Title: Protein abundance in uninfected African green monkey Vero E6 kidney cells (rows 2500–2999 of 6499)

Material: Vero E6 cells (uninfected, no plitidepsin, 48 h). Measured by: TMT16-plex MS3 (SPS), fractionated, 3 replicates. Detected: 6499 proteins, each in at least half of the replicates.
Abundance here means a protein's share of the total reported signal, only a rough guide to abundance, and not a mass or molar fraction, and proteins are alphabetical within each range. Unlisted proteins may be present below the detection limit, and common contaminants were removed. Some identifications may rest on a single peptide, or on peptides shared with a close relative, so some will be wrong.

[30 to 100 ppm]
Gene	Organism
AAAS	Homo sapiens
AASDHPPT	Homo sapiens
AATF	Homo sapiens
ABHD10	Homo sapiens
ABHD12	Homo sapiens
ABHD16A	Macaca fascicularis
ABI2	Homo sapiens
ACAD10	Homo sapiens
ACAT1	Homo sapiens
ACSF3	Homo sapiens
ACTR1B	Homo sapiens
ADD3	Homo sapiens
ADRM1	Homo sapiens
AFTPH	Homo sapiens
AHCYL1	Homo sapiens
AK1	Homo sapiens
AKR1B10	Homo sapiens
ALDH1L1	Pongo abelii
ALKBH5	Homo sapiens
ANKMY2	Homo sapiens
AP4E1	Homo sapiens
APOOL	Homo sapiens
APRT	Homo sapiens
ARF5	Homo sapiens
ARFGAP1	Homo sapiens
ARFGAP2	Homo sapiens
ARHGAP10	Homo sapiens
ARHGEF10	Homo sapiens
ARL6IP4	Homo sapiens
ARMC10	Homo sapiens
ARSB	Homo sapiens
ASAP1	Homo sapiens
ASL	Macaca fascicularis
ATF7	Pongo abelii
ATM	Homo sapiens
ATP11C	Homo sapiens
ATP5F1D	Homo sapiens
ATP5PB	Homo sapiens
ATP6AP2	Homo sapiens
BAG5	Homo sapiens
BAX	Homo sapiens
BAZ2A	Homo sapiens
BCAR1	Homo sapiens
BCL10	Homo sapiens
BCR	Homo sapiens
BLTP3A	Homo sapiens
BLTP3B	Homo sapiens
BNIP1	Homo sapiens
C11orf98	Homo sapiens
C17orf75	Homo sapiens
CAMSAP2	Homo sapiens
CASP7	Homo sapiens
CCDC102A	Homo sapiens
CCDC12	Homo sapiens
CCDC88C	Homo sapiens
CCNT1	Homo sapiens
CCNT2	Homo sapiens
CD151	Homo sapiens
CDC40	Homo sapiens
CDK17	Homo sapiens
CDK9	Homo sapiens
CDKN2AIP	Homo sapiens
CEP170B	Homo sapiens
CHAF1A	Homo sapiens
CHCHD5	Homo sapiens
CHMP1B	Homo sapiens
CHMP5	Homo sapiens
CHUK	Homo sapiens
CLCC1	Homo sapiens
CMIP	Homo sapiens
CNOT10	Homo sapiens
CNOT3	Homo sapiens
COA7	Homo sapiens
COG2	Homo sapiens
COG6	Homo sapiens
COG7	Homo sapiens
COMMD3	Homo sapiens
COPS8	Homo sapiens
COQ3	Homo sapiens
COX16	Homo sapiens
CPNE1	Homo sapiens
CPNE2	Homo sapiens
CPNE3	Homo sapiens
CPSF2	Homo sapiens
CREB1	Homo sapiens
CRIP1	Homo sapiens
CRLF3	Homo sapiens
CRYZ	Pongo abelii
CRYZL1	Homo sapiens
CSRP1	Homo sapiens
CST3	Macaca mulatta
CTBP2	Homo sapiens
CXorf38	Homo sapiens
DAPK1	Homo sapiens
DARS1	Homo sapiens
DAZAP1	Homo sapiens
DCTD	Homo sapiens
DCTN4	Homo sapiens
DCTN6	Homo sapiens
DCUN1D1	Homo sapiens
DDA1	Homo sapiens
DDX50	Homo sapiens
DENND10	Homo sapiens
DENND4C	Homo sapiens
DHFR2	Homo sapiens
DHX40	Homo sapiens
DHX57	Homo sapiens
DTNB	Homo sapiens
DUS3L	Homo sapiens
ECHDC3	Homo sapiens
ECI1	Homo sapiens
EGLN1	Homo sapiens
EHBP1L1	Homo sapiens
EHMT1	Homo sapiens
EHMT2	Homo sapiens
EIF2AK4	Homo sapiens
EIF2B2	Homo sapiens
EIF3M	Homo sapiens
ELAC2	Macaca fascicularis
ELP3	Homo sapiens
EMG1	Homo sapiens
ENAH	Homo sapiens
EP300	Homo sapiens
EPB41L5	Homo sapiens
ERCC5	Homo sapiens
ERCC6L	Homo sapiens
ESF1	Homo sapiens
ESYT1	Homo sapiens
EVI5	Homo sapiens
EXOSC2	Homo sapiens
EXOSC9	Homo sapiens
F8A1	Homo sapiens
FAHD2A	Homo sapiens
FARP2	Homo sapiens
FASTKD5	Macaca fascicularis
FNBP1	Homo sapiens
FTH1	Homo sapiens
GAA	Homo sapiens
GAB1	Homo sapiens
GADD45GIP1	Chlorocebus sabaeus
GALNT1	Homo sapiens
GAMT	Homo sapiens
GAR1	Homo sapiens
GATAD2A	Homo sapiens
GDAP1	Homo sapiens
GDE1	Homo sapiens
GET3	Homo sapiens
GGA3	Homo sapiens
GGCT	Homo sapiens
GINS3	Homo sapiens
GMPPA	Papio anubis
GNA11	Homo sapiens
GNL3L	Homo sapiens
GOLM2	Homo sapiens
GOLPH3	Homo sapiens
GORASP2	Homo sapiens
GPD1L	Homo sapiens
GPKOW	Homo sapiens
GPNMB	Homo sapiens
GRK2	Homo sapiens
GRSF1	Homo sapiens
GSTK1	Homo sapiens
GTF2E2	Homo sapiens
HACD2	Homo sapiens
HACD3	Homo sapiens
HARS2	Pongo abelii
HAT1	Homo sapiens
HELLS	Homo sapiens
HEXB	Homo sapiens
HM13	Homo sapiens
HNRNPH2	Homo sapiens
HTRA2	Homo sapiens
IBTK	Homo sapiens
IGBP1	Homo sapiens
INPP5B	Homo sapiens
INTS4	Homo sapiens
INTS5	Homo sapiens
INTS6	Homo sapiens
IQGAP2	Homo sapiens
ISG20L2	Homo sapiens
ISY1	Homo sapiens
ITGA1	Homo sapiens
KANK2	Homo sapiens
KBTBD11	Homo sapiens
KGD4	Homo sapiens
KIF11	Homo sapiens
KIF4A	Homo sapiens
KLC4	Homo sapiens
KMT2A	Homo sapiens
KNOP1	Homo sapiens
KRTCAP2	Homo sapiens
L2HGDH	Homo sapiens
LAMA4	Homo sapiens
LAMP1	Homo sapiens
LAMTOR1	Homo sapiens
LANCL1	Homo sapiens
LARS1	Homo sapiens
LGALSL	Homo sapiens
LIMA1	Homo sapiens
LMAN1	Chlorocebus sabaeus
LMAN2L	Homo sapiens
LRRFIP1	Homo sapiens
LSM14A	Pongo abelii
LTV1	Pongo abelii
LUC7L	Homo sapiens
LYAR	Homo sapiens
M6PR	Homo sapiens
MACROD1	Homo sapiens
MAIP1	Homo sapiens
MAN1B1	Homo sapiens
MANBA	Homo sapiens
MAP4K4	Homo sapiens
MAPK7	Homo sapiens
MARCKS	Homo sapiens
MARK2	Homo sapiens
MBD1	Homo sapiens
MCCC1	Homo sapiens
MCFD2	Homo sapiens
MED16	Homo sapiens
MED23	Homo sapiens
MEMO1	Homo sapiens
METTL16	Homo sapiens
MIB1	Homo sapiens
MIF4GD	Homo sapiens
MLYCD	Homo sapiens
MMS19	Homo sapiens
MNAT1	Homo sapiens
MPHOSPH8	Homo sapiens
MPST	Homo sapiens
MPV17	Homo sapiens
MRPL17	Homo sapiens
MRPL2	Homo sapiens
MRPL3	Homo sapiens
MRPL4	Homo sapiens
MRPS23	Homo sapiens
MRPS27	Homo sapiens
MRPS28	Homo sapiens
MRPS30	Homo sapiens
MRPS7	Homo sapiens
MRRF	Homo sapiens
MRTFB	Homo sapiens
MTCH1	Homo sapiens
MTCH2	Homo sapiens
MTMR1	Homo sapiens
MYO9A	Homo sapiens
NAA16	Homo sapiens
NAXE	Homo sapiens
NBEAL1	Homo sapiens
NCSTN	Homo sapiens
NDUFA12	Gorilla gorilla
NDUFS8	Macaca fascicularis
NECTIN2	Homo sapiens
NEK1	Homo sapiens
NF2	Homo sapiens
NGDN	Homo sapiens
NHP2	Homo sapiens
NHS	Homo sapiens
NISCH	Homo sapiens
NLE1	Homo sapiens
NLRX1	Homo sapiens
NMT2	Homo sapiens
NOL7	Homo sapiens
NOL8	Homo sapiens
NOP16	Homo sapiens
NSD3	Homo sapiens
NSL1	Homo sapiens
NT5DC1	Homo sapiens
NUDT16	Homo sapiens
OBSL1	Homo sapiens
OSBPL10	Homo sapiens
OTULIN	Homo sapiens
OXNAD1	Homo sapiens
PARG	Homo sapiens
PARP9	Homo sapiens
PATJ	Homo sapiens
PATL1	Homo sapiens
PAWR	Homo sapiens
PAX6	Homo sapiens
PAXBP1	Homo sapiens
PCBD1	Homo sapiens
PCID2	Homo sapiens
PDCD10	Homo sapiens
PDP1	Homo sapiens
PDXDC1	Homo sapiens
PEG10	Homo sapiens
PEX1	Homo sapiens
PEX11B	Homo sapiens
PEX5	Homo sapiens
PFDN4	Homo sapiens
PFDN5	Homo sapiens
PGGT1B	Homo sapiens
PHACTR4	Pongo abelii
PHF14	Homo sapiens
PHF23	Homo sapiens
PHKB	Homo sapiens
PHKG2	Homo sapiens
PHPT1	Homo sapiens
PIGG	Homo sapiens
PIK3R1	Homo sapiens
PITPNM1	Homo sapiens
PKLR	Homo sapiens
PKN1	Homo sapiens
PKP4	Homo sapiens
PLA2R1	Pongo abelii
PLBD2	Homo sapiens
PLEKHA1	Homo sapiens
PLEKHH2	Homo sapiens
PLPBP	Homo sapiens
PML	Homo sapiens
PNKP	Homo sapiens
POLG	Homo sapiens
POLR1G	Homo sapiens
POLR2E	Pongo abelii
PPFIA1	Homo sapiens
PPIP5K2	Homo sapiens
PPME1	Homo sapiens
PPP1R9A	Homo sapiens
PPP4R2	Homo sapiens
PRCP	Pongo abelii
PRKACA	Homo sapiens
PRKRIP1	Homo sapiens
PRPF38B	Homo sapiens
PRPSAP1	Homo sapiens
PRRC1	Homo sapiens
PRUNE1	Homo sapiens
PRXL2A	Homo sapiens
PSMB6	Homo sapiens
PSMB8	Homo sapiens
PTPN12	Homo sapiens
PTPN14	Homo sapiens
PTPN2	Homo sapiens
PTPN9	Homo sapiens
PTRHD1	Homo sapiens
PUM1	Homo sapiens
PURA	Homo sapiens
PUSL1	Homo sapiens
QKI	Homo sapiens
RAB11FIP1	Homo sapiens
RAB21	Homo sapiens
RAB34	Homo sapiens
RAB3IP	Homo sapiens
RAD23A	Homo sapiens
RAI1	Homo sapiens
RASA2	Homo sapiens
RASSF2	Homo sapiens
RAVER2	Homo sapiens
RBM19	Homo sapiens
RBM22	Homo sapiens
RBM34	Homo sapiens
RBMS1	Homo sapiens
RDH13	Homo sapiens
RECQL5	Homo sapiens
REPIN1	Homo sapiens
REXO2	Homo sapiens
RGS3	Homo sapiens
RHOA	Homo sapiens
RNF128	Homo sapiens
ROBO2	Homo sapiens
RPA2	Homo sapiens
RPE	Homo sapiens
RPL22	Homo sapiens
RPL4	Macaca fascicularis
RPP30	Homo sapiens
RPRD1B	Homo sapiens
RPS15	Homo sapiens
RPS27L	Homo sapiens
RPS6KA5	Homo sapiens
RRAGA	Homo sapiens
RRP9	Homo sapiens
RSRC1	Homo sapiens
RTCA	Macaca fascicularis
RUFY2	Homo sapiens
SARS2	Homo sapiens
SBNO1	Homo sapiens
SCAP	Homo sapiens
SCCPDH	Homo sapiens
SCYL1	Homo sapiens
SDHAF4	Homo sapiens
SEH1L	Homo sapiens
SENP3	Homo sapiens
SETD1A	Homo sapiens
SF3A2	Homo sapiens
SGSH	Homo sapiens
SH3D19	Homo sapiens
SHMT1	Homo sapiens
SIRT2	Macaca fascicularis
SKIC2	Homo sapiens
SLC25A4	Homo sapiens
SLC2A1	Homo sapiens
SLC30A5	Homo sapiens
SLC44A2	Homo sapiens
SMAD4	Homo sapiens
SMARCA2	Homo sapiens
SMARCAL1	Homo sapiens
SMARCE1	Homo sapiens
SMC6	Homo sapiens
SMPD4	Homo sapiens
SNIP1	Homo sapiens
SNRK	Homo sapiens
SNRPB2	Homo sapiens
SNRPD1	Homo sapiens
SPCS3	Homo sapiens
SQSTM1	Homo sapiens
SRCAP	Homo sapiens
SREK1	Homo sapiens
SSH3	Homo sapiens
SSU72	Homo sapiens
STAM2	Homo sapiens
STK39	Homo sapiens
STX18	Homo sapiens
STX3	Homo sapiens
STXBP1	Homo sapiens
SUZ12	Homo sapiens
SYNRG	Homo sapiens
TACC2	Homo sapiens
TAF2	Homo sapiens
TBC1D2	Homo sapiens
TBC1D24	Homo sapiens
TBCK	Homo sapiens
TCIRG1	Homo sapiens
TENM3	Homo sapiens
TERF2	Homo sapiens
TFB1M	Macaca fascicularis
THOC6	Homo sapiens
THYN1	Homo sapiens
TIGAR	Homo sapiens
TIMM8A	Homo sapiens
TINAGL1	Homo sapiens
TIPRL	Homo sapiens
TKT	Macaca fascicularis
TLE1	Homo sapiens
TMEM30A	Homo sapiens
TMLHE	Homo sapiens
TMT1B	Homo sapiens
TMX1	Homo sapiens
TOLLIP	Homo sapiens
TOM1	Homo sapiens
TP53I11	Homo sapiens
TPRN	Homo sapiens
TPX2	Homo sapiens
TRAPPC12	Homo sapiens
TRAPPC4	Homo sapiens
TRAPPC9	Homo sapiens
TRIM21	Homo sapiens
TRIM24	Homo sapiens
TRIM4	Homo sapiens
TRIM47	Homo sapiens
TRIM56	Homo sapiens
TRIR	Homo sapiens
TRMT10C	Homo sapiens
TRMT6	Homo sapiens
TTC21B	Homo sapiens
TUBA1C	Homo sapiens
TUBB4B	Homo sapiens
TUT4	Homo sapiens
TXLNG	Homo sapiens
TXNIP	Homo sapiens
TYK2	Homo sapiens
UBA5	Pongo abelii
UBA7	Homo sapiens
UBAP2	Homo sapiens
UBE4A	Pongo abelii
UBQLN2	Homo sapiens
UHRF2	Homo sapiens
UNC119B	Homo sapiens
UTP4	Homo sapiens
VAMP8	Homo sapiens
VAV2	Homo sapiens
VCPIP1	Homo sapiens
VIRMA	Homo sapiens
VMA21	Homo sapiens
VPS13A	Homo sapiens
VPS13D	Homo sapiens
VPS45	Homo sapiens
VPS51	Homo sapiens
VPS52	Homo sapiens
WASF2	Homo sapiens
WDFY3	Homo sapiens
WDR18	Homo sapiens
WDR26	Homo sapiens
WDR3	Homo sapiens
WDR37	Homo sapiens
WDR43	Homo sapiens
WDR77	Homo sapiens
WDR81	Homo sapiens
WWC2	Homo sapiens
XPC	Homo sapiens
YIPF5	Homo sapiens
YTHDC1	Homo sapiens
YTHDC2	Homo sapiens
ZC3H7B	Homo sapiens
ZFC3H1	Homo sapiens
ZFPL1	Homo sapiens
ZFYVE1	Homo sapiens
ZHX2	Homo sapiens
ZNF22	Homo sapiens
ZNF346	Homo sapiens
ZNF609	Homo sapiens
ZNFX1	Homo sapiens
ZRANB2	Homo sapiens